Daphnia magna APZ42_022619 – GrpE protein homolog [A0A164VPI4]

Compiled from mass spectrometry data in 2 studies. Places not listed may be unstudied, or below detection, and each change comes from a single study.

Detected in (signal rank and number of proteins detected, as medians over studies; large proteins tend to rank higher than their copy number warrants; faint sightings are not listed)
- whole body; rank 1100 of 4400 (1 study)
- gut; rank 1300 of 5000 (1 study)
- whole organism; rank 1400 of 2300 (1 study)